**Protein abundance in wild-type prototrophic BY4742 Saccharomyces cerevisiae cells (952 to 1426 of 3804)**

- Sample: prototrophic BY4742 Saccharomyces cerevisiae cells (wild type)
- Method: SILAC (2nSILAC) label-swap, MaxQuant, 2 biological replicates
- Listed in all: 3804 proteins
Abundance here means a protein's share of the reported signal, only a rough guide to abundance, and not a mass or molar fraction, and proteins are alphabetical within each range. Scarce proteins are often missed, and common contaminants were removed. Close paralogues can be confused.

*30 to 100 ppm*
- AAC1 – ADP,ATP carrier protein 1
- ADE8 – Phosphoribosylglycinamide formyltransferase
- ADH4 – Alcohol dehydrogenase 4
- ADH5 – Alcohol dehydrogenase 5
- AGE2 – ADP-ribosylation factor GTPase-activating protein effector protein 2
- AIM21 – Altered inheritance of mitochondria protein 21
- AIM45 – Probable electron transfer flavoprotein subunit alpha, mitochondrial
- AKL1 – Serine/threonine-protein kinase AKL1
- ALG9 – Alpha-1,2-mannosyltransferase ALG9
- ALT1 – Alanine aminotransferase, mitochondrial
- AMD1 – AMP deaminase
- APE1 – Vacuolar aminopeptidase 1
- APL5 – AP-3 complex subunit delta
- ARC15 – Actin-related protein 2/3 complex subunit 5
- ARC18 – Actin-related protein 2/3 complex subunit 3
- ARC19 – Actin-related protein 2/3 complex subunit 4
- ATG27 – Autophagy-related protein 27
- ATP15 – ATP synthase subunit epsilon, mitochondrial
- ATP17 – ATP synthase subunit f, mitochondrial
- AYR1 – NADPH-dependent 1-acyldihydroxyacetone phosphate reductase
- BCH1 – Protein BCH1
- BDH1 – (R,R)-butanediol dehydrogenase
- BEM1 – Bud emergence protein 1
- BNA6 – Nicotinate-nucleotide pyrophosphorylase [carboxylating]
- BUG1 – Binder of USO1 and GRH1 protein 1
- BZZ1 – Protein BZZ1
- CAB2 – Phosphopantothenate--cysteine ligase CAB2
- CAP1 – F-actin-capping protein subunit alpha
- CBC2 – Nuclear cap-binding protein subunit 2
- CBF1 – Centromere-binding protein 1
- CCR4 – CCR4-Not complex 3'-5'-exoribonuclease subunit Ccr4
- CDC11 – Cell division control protein 11
- CDC21 – Thymidylate synthase
- CDC28 – Cyclin-dependent kinase 1
- CDC55 – Protein phosphatase PP2A regulatory subunit B
- CDC73 – Cell division control protein 73
- CHD1 – Chromo domain-containing protein 1
- CHS5 – Chitin biosynthesis protein CHS5
- CIR1 – Probable electron transfer flavoprotein subunit beta
- CIR2 – Probable electron transfer flavoprotein-ubiquinone oxidoreductase, mitochondrial
- CIS3 – Cell wall mannoprotein CIS3
- CKA1 – Casein kinase II subunit alpha
- CKA2 – Casein kinase II subunit alpha'
- CKB2 – Casein kinase II subunit beta'
- CMP2 – Serine/threonine-protein phosphatase 2B catalytic subunit A2
- CNS1 – Hsp70/Hsp90 co-chaperone CNS1
- COX4 – Cytochrome c oxidase subunit 4, mitochondrial
- COX6 – Cytochrome c oxidase subunit 6, mitochondrial
- COY1 – Protein CASP
- CPA1 – Carbamoyl phosphate synthase arginine-specific small chain
- CUB1 – Cu(2+) suppressing and bleomycin sensitive protein 1
- CYC8 – General transcriptional corepressor CYC8
- CYM1 – Presequence protease, mitochondrial
- CYT1 – Cytochrome c1, heme protein, mitochondrial
- DBP10 – ATP-dependent RNA helicase DBP10
- DCS1 – m7GpppX diphosphatase
- DDP1 – Diphosphoinositol polyphosphate phosphohydrolase DDP1
- DID2 – Vacuolar protein-sorting-associated protein 46
- DIG1 – Down-regulator of invasive growth 1
- DIM1 – Dimethyladenosine transferase
- DIP2 – U3 small nucleolar RNA-associated protein 12
- DIP5 – Dicarboxylic amino acid permease
- DJP1 – DnaJ-like protein 1
- DNA2 – DNA replication ATP-dependent helicase/nuclease DNA2
- DOM34 – Protein DOM34
- DOS2 – Protein DOS2
- DOT5 – Peroxiredoxin DOT5
- DPH2 – 2-(3-amino-3-carboxypropyl)histidine synthase subunit 2
- DPL1 – Sphingosine-1-phosphate lyase
- DRE2 – Fe-S cluster assembly protein DRE2
- DST1 – Transcription elongation factor S-II
- DUS3 – tRNA-dihydrouridine(47) synthase [NAD(P)(+)]
- DUT1 – Deoxyuridine 5'-triphosphate nucleotidohydrolase
- EAP1 – Protein EAP1
- ECM16 – Probable ATP-dependent RNA helicase DHR1
- ECM21 – Protein ECM21
- EFR3 – Protein EFR3
- ELP2 – Elongator complex protein 2
- ELP3 – Elongator complex protein 3
- EMC4 – ER membrane protein complex subunit 4
- EMG1 – Ribosomal RNA small subunit methyltransferase NEP1
- EMP24 – Endosomal protein P24B
- EMW1 – Essential for maintenance of the cell wall protein 1
- ENA2/ENA5 – Sodium/potassium exporting P-type ATPase 2
- END3 – Actin cytoskeleton-regulatory complex protein END3
- ENT2 – Epsin-2
- ERG12 – Mevalonate kinase
- ERG26 – Sterol-4-alpha-carboxylate 3-dehydrogenase ERG26, decarboxylating
- ERG5 – C-22 sterol desaturase ERG5
- ERG8 – Phosphomevalonate kinase
- ERP1 – Protein ERP1
- ERP2 – Protein ERP2
- ERV25 – Endoplasmic reticulum vesicle protein 25
- ERV29 – ER-derived vesicles protein ERV29
- ESC1 – Silent chromatin protein ESC1
- ESF1 – Pre-rRNA-processing protein ESF1
- ESS1 – Peptidyl-prolyl cis-trans isomerase ESS1
- EXP1 – ER export of PMA1 protein 1
- FAR11 – Factor arrest protein 11
- FMP41 – Oxaloacetate tautomerase FMP41, mitochondrial
- FOB1 – DNA replication fork-blocking protein FOB1
- FOL2 – GTP cyclohydrolase 1
- FOL3 – Dihydrofolate synthetase
- FPR2 – Peptidyl-prolyl cis-trans isomerase FPR2
- FRA1 – Putative Xaa-Pro aminopeptidase FRA1
- FUN30 – ATP-dependent helicase FUN30
- GCD1 – Translation initiation factor eIF2B subunit gamma
- GCD14 – tRNA (adenine(58)-N(1))-methyltransferase catalytic subunit TRM61
- GCD2 – Translation initiation factor eIF2B subunit delta
- GCV1 – Aminomethyltransferase, mitochondrial
- GCV2 – Glycine dehydrogenase (decarboxylating), mitochondrial
- GEA2 – ARF guanine-nucleotide exchange factor 2
- GET1 – Golgi to ER traffic protein 1
- GET2 – Golgi to ER traffic protein 2
- GET4 – Golgi to ER traffic protein 4
- GIM3 – Prefoldin subunit 4
- GIM5 – Prefoldin subunit 5
- GIN4 – Serine/threonine-protein kinase GIN4
- GIP3 – GLC7-interacting protein 3
- GIS2 – Zinc finger protein GIS2
- GLC8 – Protein GLC8
- GLE2 – mRNA export factor GLE2
- GLO2 – Hydroxyacylglutathione hydrolase, cytoplasmic isozyme
- GOS1 – Golgi SNAP receptor complex member 1
- GPA1 – Guanine nucleotide-binding protein alpha-1 subunit
- GPP2 – Glycerol-1-phosphate phosphohydrolase 2
- GPX2 – Glutathione peroxidase-like peroxiredoxin 2
- GRE2 – NADPH-dependent methylglyoxal reductase GRE2
- GRH1 – GRASP65 homolog protein 1
- GRX5 – Monothiol glutaredoxin-5, mitochondrial
- HBS1 – Elongation factor 1 alpha-like protein
- HCA4 – ATP-dependent RNA helicase HCA4
- HEM1 – 5-aminolevulinate synthase, mitochondrial
- HEM12 – Uroporphyrinogen decarboxylase
- HEM13 – Oxygen-dependent coproporphyrinogen-III oxidase
- HEM2 – Delta-aminolevulinic acid dehydratase
- HER1 – HMG2-induced ER-remodeling protein 1
- HHO1 – Histone H1
- HIS6 – 1-(5-phosphoribosyl)-5-[(5-phosphoribosylamino)methylideneamino] imidazole-4-carboxamide isomerase
- HMG1 – 3-hydroxy-3-methylglutaryl-coenzyme A reductase 1
- HMO1 – High mobility group protein 1
- HOG1 – Mitogen-activated protein kinase HOG1
- HRB1 – Serine/arginine (SR)-type shuttling mRNA binding protein HRB1
- HRK1 – Serine/threonine-protein kinase HRK1
- HRR25 – Casein kinase I homolog HRR25
- HSE1 – Class E vacuolar protein-sorting machinery protein HSE1
- HSP31 – Glutathione-independent glyoxalase HSP31
- HSP42 – Heat shock protein 42
- HSP78 – Heat shock protein 78, mitochondrial
- IMP4 – U3 small nucleolar ribonucleoprotein protein IMP4
- IRC24 – Benzil reductase ((S)-benzoin forming) IRC24
- ISD11 – Protein ISD11
- KAP104 – Importin subunit beta-2
- KEL1 – Kelch repeat-containing protein 1
- KEL3 – Kelch repeat-containing protein 3
- KGD2 – Dihydrolipoyllysine-residue succinyltransferase component of 2-oxoglutarate dehydrogenase complex, mitochondrial
- KRR1 – KRR1 small subunit processome component
- KTR1 – Alpha-1,2 mannosyltransferase KTR1
- LAP2 – Leucine aminopeptidase 2
- LCB2 – Serine palmitoyltransferase 2
- LEO1 – RNA polymerase-associated protein LEO1
- LEU9 – 2-isopropylmalate synthase 2, mitochondrial
- LHS1 – Heat shock protein 70 homolog LHS1
- LNP1 – Endoplasmic reticulum junction formation protein lunapark
- LSB1 – LAS seventeen-binding protein 1
- LSB5 – LAS seventeen-binding protein 5
- LSM4 – LSM complex subunit LSM4
- LSM6 – LSM complex subunit LSM6
- LTP1 – Low molecular weight phosphotyrosine protein phosphatase
- LTV1 – Protein LTV1
- LYS1 – Saccharopine dehydrogenase [NAD(+), L-lysine-forming]
- MAK11 – Protein MAK11
- MAK16 – Protein MAK16
- MAK5 – ATP-dependent RNA helicase MAK5
- MAS2 – Mitochondrial-processing peptidase subunit alpha
- MCA1 – Metacaspase-1
- MCM3 – DNA replication licensing factor MCM3
- MCM4 – DNA replication licensing factor MCM4
- MCM5 – Minichromosome maintenance protein 5
- MCM6 – DNA replication licensing factor MCM6
- MCR1 – NADH-cytochrome b5 reductase 2
- MCY1 – Putative mitochondrial cysteine synthase
- MDG1 – Signal transduction protein MDG1
- MET13 – Methylenetetrahydrofolate reductase 2
- MEU1 – S-methyl-5'-thioadenosine phosphorylase
- MGM101 – Mitochondrial genome maintenance protein MGM101
- MIA40 – Mitochondrial intermembrane space import and assembly protein 40
- MIC60 – MICOS complex subunit MIC60
- MKT1 – Post-transcriptional regulator MKT1
- MMS2 – Ubiquitin-conjugating enzyme variant MMS2
- MNN9 – Mannan polymerase complexes subunit MNN9
- MON2 – Protein MON2
- MOT2 – General negative regulator of transcription subunit 4
- MPP10 – U3 small nucleolar RNA-associated protein MPP10
- MRD1 – Multiple RNA-binding domain-containing protein 1
- MRN1 – RNA-binding protein MRN1
- MRS6 – Rab proteins geranylgeranyltransferase component A
- MSC3 – Meiotic sister-chromatid recombination protein 3
- MSC7 – Putative aldehyde dehydrogenase-like protein YHR039C
- MSH2 – DNA mismatch repair protein MSH2
- MSH6 – DNA mismatch repair protein MSH6
- MSS116 – ATP-dependent RNA helicase MSS116, mitochondrial
- MYO4 – Myosin-4
- NAB3 – Nuclear polyadenylated RNA-binding protein 3
- NBR9 – Endonuclease NBR9
- NFS1 – Cysteine desulfurase, mitochondrial
- NFU1 – NifU-like protein, mitochondrial
- NHP6B – Non-histone chromosomal protein 6B
- NIC96 – Nucleoporin NIC96
- NIP7 – 60S ribosome subunit biogenesis protein NIP7
- NMA1 – Nicotinamide/nicotinic acid mononucleotide adenylyltransferase 1
- NMD5 – Nonsense-mediated mRNA decay protein 5
- NMT1 – Glycylpeptide N-tetradecanoyltransferase
- NOB1 – 20S-pre-rRNA D-site endonuclease NOB1
- NOC3 – Nucleolar complex-associated protein 3
- NOP16 – Nucleolar protein 16
- NOP6 – Nucleolar protein 6
- NOT5 – General negative regulator of transcription subunit 5
- NPL6 – Chromatin structure-remodeling complex subunit RSC7
- NPR1 – Nitrogen permease reactivator protein
- NST1 – Stress response protein NST1
- NTH1 – Cytosolic neutral trehalase
- NUP1 – Nucleoporin NUP1
- NUP116 – Nucleoporin NUP116/NSP116
- NUP133 – Nucleoporin NUP133
- NUP145 – Nucleoporin NUP145
- NUP170 – Nucleoporin NUP170
- NUP53 – Nucleoporin NUP53
- NUS1 – Dehydrodolichyl diphosphate synthase complex subunit NUS1
- NVJ2 – Nucleus-vacuole junction protein 2
- OMS1 – Methyltransferase OMS1, mitochondrial
- ORM1 – Protein ORM1
- OSH2 – Oxysterol-binding protein homolog 2
- OSH7 – Oxysterol-binding protein homolog 7
- OXP1 – 5-oxoprolinase
- PAL1 – Protein PAL1
- PAM1 – Protein PAM1
- PBI2 – Protease B inhibitor 2
- PBP4 – Protein PBP4
- PBS2 – MAP kinase kinase PBS2
- PET10 – Protein PET10
- PEX19 – Peroxisomal membrane protein import receptor PEX19
- PEX30 – Peroxisomal membrane protein PEX30
- PGA2 – Processing of GAS1 and ALP protein 2
- PGA3 – Plasma membrane-associated coenzyme Q6 reductase PGA3
- PGM2 – Phosphoglucomutase 2
- PHB1 – Prohibitin-1
- PHO13 – 4-nitrophenylphosphatase
- PHO3 – Constitutive acid phosphatase
- PHO8 – Repressible alkaline phosphatase
- PHO85 – Cyclin-dependent protein kinase PHO85
- PIN4 – RNA-binding protein PIN4
- PLP2 – Phosducin-like protein 2
- PMR1 – Calcium-transporting ATPase 1
- PNO1 – Pre-rRNA-processing protein PNO1
- POL5 – rDNA transcriptional regulator POL5
- PPH22 – Serine/threonine-protein phosphatase PP2A-2 catalytic subunit
- PPX1 – Polyphosphatase
- PRB1 – Cerevisin
- PRC1 – Carboxypeptidase Y
- PRE4 – Proteasome subunit beta type-7
- PRO1 – Glutamate 5-kinase
- PRS4 – Ribose-phosphate pyrophosphokinase 4
- PRX1 – Peroxiredoxin PRX1, mitochondrial
- PTA1 – Pre-tRNA-processing protein PTA1
- PTC3 – Protein phosphatase 2C homolog 3
- PTH2 – Peptidyl-tRNA hydrolase 2
- PTK2 – Serine/threonine-protein kinase PTK2/STK2
- PTR2 – Peptide transporter PTR2
- PUF4 – Pumilio homology domain family member 4
- PWP2 – Periodic tryptophan protein 2
- QCR7 – Cytochrome b-c1 complex subunit 7, mitochondrial
- RAD1 – DNA repair protein RAD1
- RAD26 – DNA repair and recombination protein RAD26
- RAT1 – 5'-3' exoribonuclease 2
- RCF2 – Respiratory supercomplex factor 2, mitochondrial
- RCK2 – Serine/threonine-protein kinase RCK2
- RDL2 – Thiosulfate sulfurtransferase RDL2, mitochondrial
- REG1 – Resistance to glucose repression protein 1
- REH1 – Cytoplasmic 60S subunit biogenesis factor REH1
- REP2 – Partitioning protein REP2
- RET1 – DNA-directed RNA polymerase III subunit RPC2
- RFA2 – Replication factor A protein 2
- RFC1 – Replication factor C subunit 1
- RFC2 – Replication factor C subunit 2
- RFC3 – Replication factor C subunit 3
- RFS1 – Protein RFS1
- RHO5 – GTP-binding protein RHO5
- RIB5 – Riboflavin synthase
- RIC1 – Guanine nucleotide exchange factor subunit RIC1
- RIO2 – Serine/threonine-protein kinase RIO2
- RIX1 – Pre-rRNA-processing protein RIX1
- RIX7 – Ribosome biogenesis ATPase RIX7
- RKR1 – E3 ubiquitin-protein ligase listerin
- RLP24 – Ribosome biogenesis protein RLP24
- RMT2 – Protein arginine N-methyltransferase 2
- ROK1 – ATP-dependent RNA helicase ROK1
- RPA43 – DNA-directed RNA polymerase I subunit RPA43
- RPB11 – DNA-directed RNA polymerase II subunit RPB11
- RPB3 – DNA-directed RNA polymerase II subunit RPB3
- RPB5 – DNA-directed RNA polymerases I, II, and III subunit RPABC1
- RPC82 – DNA-directed RNA polymerase III subunit RPC3
- RPD3 – Histone deacetylase RPD3
- RPF1 – Ribosome production factor 1
- RPL29 – Large ribosomal subunit protein eL29
- RPL40A/RPL40B/UBI4 – Ubiquitin-ribosomal protein eL40A fusion protein
- RPN13 – 26S proteasome regulatory subunit RPN13
- RPO26 – DNA-directed RNA polymerases I, II, and III subunit RPABC2
- RPO31 – DNA-directed RNA polymerase III subunit RPC1
- RQC2 – Ribosome quality control complex subunit 2
- RRP1 – Ribosomal RNA-processing protein 1
- RRP3 – ATP-dependent rRNA helicase RRP3
- RRP4 – Exosome complex component RRP4
- RRP6 – Exosome complex exonuclease RRP6
- RRP9 – Ribosomal RNA-processing protein 9
- RSA4 – Ribosome assembly protein 4
- RSC4 – Chromatin structure-remodeling complex subunit RSC4
- RTC3 – Restriction of telomere capping protein 3
- RTF1 – RNA polymerase-associated protein RTF1
- RTG2 – Retrograde regulation protein 2
- RTT10 – tRNA (34-2'-O)-methyltransferase regulator RTT10
- RTT102 – Regulator of Ty1 transposition protein 102
- SAM3 – S-adenosylmethionine permease SAM3
- SAS10 – Something about silencing protein 10
- SBH1 – Protein transport protein SBH1
- SCS7 – Ceramide very long chain fatty acid hydroxylase SCS7
- SDA1 – Protein SDA1
- SDO1 – Ribosome maturation protein SDO1
- SDS22 – Protein phosphatase 1 regulatory subunit SDS22
- SEC15 – Exocyst complex component SEC15
- SEC28 – Coatomer subunit epsilon
- SEC3 – Exocyst complex component SEC3
- SEC61 – Protein transport protein SEC61
- SEC72 – Translocation protein SEC72
- SEG1 – Eisosome protein SEG1
- SEH1 – Nucleoporin SEH1
- SER2 – Phosphoserine phosphatase
- SEY1 – Protein SEY1
- SFH5 – Phosphatidylinositol transfer protein SFH5
- SFT2 – Protein transport protein SFT2
- SGV1 – Serine/threonine-protein kinase BUR1
- SHE3 – SWI5-dependent HO expression protein 3
- SHS1 – Seventh homolog of septin 1
- SIM1 – Probable secreted beta-glucosidase SIM1
- SIN3 – Transcriptional regulatory protein SIN3
- SKI2 – Antiviral helicase SKI2
- SKI3 – Superkiller protein 3
- SKY1 – Serine/threonine-protein kinase SKY1
- SLY1 – Protein SLY1
- SML1 – Ribonucleotide reductase inhibitor protein SML1
- SNC2 – Synaptobrevin homolog 2
- SNF2 – Transcription regulatory protein SNF2
- SNF7 – Vacuolar-sorting protein SNF7
- SNL1 – HSP70 co-chaperone SNL1
- SOD2 – Superoxide dismutase [Mn], mitochondrial
- SOF1 – Protein SOF1
- SPC110 – Spindle pole body component 110
- SPP41 – Protein SPP41
- SPT15 – TATA-box-binding protein
- SRO7 – Lethal(2) giant larvae protein homolog SRO7
- SRP101 – Signal recognition particle receptor subunit alpha homolog
- SRP40 – Suppressor protein SRP40
- SRP72 – Signal recognition particle subunit SRP72
- SSH1 – Sec sixty-one protein homolog
- SSM4 – ERAD-associated E3 ubiquitin-protein ligase DOA10
- SST2 – Protein SST2
- STE20 – Serine/threonine-protein kinase STE20
- STE23 – A-factor-processing enzyme
- STO1 – Nuclear cap-binding protein complex subunit 1
- STT3 – Dolichyl-diphosphooligosaccharide--protein glycosyltransferase subunit STT3
- SUB1 – RNA polymerase II transcriptional coactivator SUB1
- SUM1 – Suppressor of mar1-1 protein
- SVL3 – Styryl dye vacuolar localization protein 3
- SWH1 – Oxysterol-binding protein homolog 1
- SWI3 – SWI/SNF complex subunit SWI3
- SYO1 – Synchronized import protein 1
- TAE1 – Alpha N-terminal protein methyltransferase 1
- TAF12 – SAGA complex/transcription factor TFIID complex subunit TAF12
- TAF14 – Transcription initiation factor TFIID subunit 14
- TAF5 – SAGA complex/transcription factor TFIID complex subunit TAF5
- TAF6 – SAGA complex/transcription factor TFIID complex subunit TAF6
- TAN1 – tRNA acetyltransferase TAN1
- TAT1 – Valine/tyrosine/tryptophan amino-acid permease 1
- TCB2 – Tricalbin-2
- TCD2 – tRNA threonylcarbamoyladenosine dehydratase 2
- TFG1 – Transcription initiation factor IIF subunit alpha
- THO1 – Protein THO1
- THO2 – THO complex subunit 2
- TIF4632 – Eukaryotic initiation factor 4F subunit p130
- TIM10 – Mitochondrial import inner membrane translocase subunit TIM10
- TIM11 – ATP synthase subunit e, mitochondrial
- TIM23 – Mitochondrial import inner membrane translocase subunit TIM23
- TIM8 – Mitochondrial import inner membrane translocase subunit TIM8
- TIM9 – Mitochondrial import inner membrane translocase subunit TIM9
- TMA108 – Protein TMA108
- TMA20 – Translation machinery-associated protein 20
- TMA7 – Translation machinery-associated protein 7
- TOH1 – Probable circularly permuted 1,3-beta-glucanase YJL171C
- TOM1 – E3 ubiquitin-protein ligase TOM1
- TOM20 – Mitochondrial import receptor subunit TOM20
- TOM5 – Mitochondrial import receptor subunit TOM5
- TOM71 – Protein TOM71
- TOR1 – Serine/threonine-protein kinase TOR1
- TOS1 – Probable circularly permuted 1,3-beta-glucanase TOS1
- TPK1 – cAMP-dependent protein kinase type 1
- TRL1 – tRNA ligase
- TRM112 – Multifunctional methyltransferase subunit TRM112
- TRM3 – tRNA (guanosine(18)-2'-O)-methyltransferase
- TRM82 – tRNA (guanine-N(7)-)-methyltransferase non-catalytic subunit TRM82
- TRM9 – tRNA (carboxymethyluridine(34)-5-O)-methyltransferase
- TRP4 – Anthranilate phosphoribosyltransferase
- TSC13 – Very-long-chain enoyl-CoA reductase
- TSR1 – Ribosome biogenesis protein TSR1
- TSR4 – 20S rRNA accumulation protein 4
- TUB3 – Tubulin alpha-3 chain
- TUM1 – Thiosulfate sulfurtransferase TUM1
- TWF1 – Twinfilin-1
- TYW1 – S-adenosyl-L-methionine-dependent tRNA 4-demethylwyosine synthase
- UBA2 – Ubiquitin-activating enzyme E1-like
- UBP2 – Ubiquitin carboxyl-terminal hydrolase 2
- UBP5 – Ubiquitin carboxyl-terminal hydrolase 5
- UBR2 – E3 ubiquitin-protein ligase UBR2
- UFD2 – E4 ubiquitin-protein ligase UFD2
- UFD4 – Ubiquitin fusion degradation protein 4
- UME1 – Transcriptional regulatory protein UME1
- URA8 – CTP synthase 2
- UTP14 – U3 small nucleolar RNA-associated protein 14
- UTP15 – U3 small nucleolar RNA-associated protein 15
- UTP21 – U3 small nucleolar RNA-associated protein 21
- UTP25 – U3 small nucleolar RNA-associated protein 25
- UTP5 – U3 small nucleolar RNA-associated protein 5
- UTP7 – U3 small nucleolar RNA-associated protein 7
- UTP8 – U3 small nucleolar RNA-associated protein 8
- UTP9 – U3 small nucleolar RNA-associated protein 9
- VBA4 – Vacuolar basic amino acid transporter 4
- VHR1 – Transcription factor VHR1
- VID27 – Vacuolar import and degradation protein 27
- VPS21 – Vacuolar protein sorting-associated protein 21
- VPS4 – Vacuolar protein sorting-associated protein 4
- VPS45 – Vacuolar protein sorting-associated protein 45
- VPS74 – Vacuolar protein sorting-associated protein 74
- WHI3 – Protein WHI3
- WWM1 – WW domain-containing protein WWM1
- YCK1 – Casein kinase I homolog 1
- YCR090C – UPF0587 protein YCR090C
- YDL086W – Putative carboxymethylenebutenolidase
- YEH1 – Sterol esterase 1
- YET1 – Endoplasmic reticulum transmembrane protein 1
- YET3 – Endoplasmic reticulum transmembrane protein 3
- YFR006W – Uncharacterized peptidase YFR006W
- YFR016C – Uncharacterized protein YFR016C
- YGL082W – Uncharacterized protein YGL082W
- YGP1 – Protein YGP1
- YGR210C – Uncharacterized GTP-binding protein YGR210C
- YGR266W – Uncharacterized protein YGR266W
- YHI9 – Uncharacterized isomerase YHI9
- YJU3 – Monoglyceride lipase
- YKL033W-A – Probable pseudouridine-5'-phosphatase YKL033W-A
- YLR287C – Uncharacterized protein YLR287C
- YLR413W – Cell membrane protein YLR413W
- YLR460C – Uncharacterized protein YLR460C
- YME1 – Mitochondrial inner membrane i-AAA protease supercomplex subunit YME1
- YMR074C – Uncharacterized protein YMR074C
- YMR1 – Phosphoinositide 3-phosphatase
- YMR178W – Uncharacterized protein YMR178W
- YMR295C – Uncharacterized protein YMR295C
- YNL108C – Uncharacterized protein YNL108C
- YOL057W – Probable dipeptidyl peptidase 3
- YOL098C – Uncharacterized protein YOL098C
- YOR1 – Oligomycin resistance ATP-dependent permease YOR1
- YPR063C – Uncharacterized protein YPR063C
- YPR195C – Uncharacterized protein YPR195C
- YPT52 – GTP-binding protein YPT52
- YTA12 – Mitochondrial inner membrane m-AAA protease component YTA12
- ZTA1 – Probable quinone oxidoreductase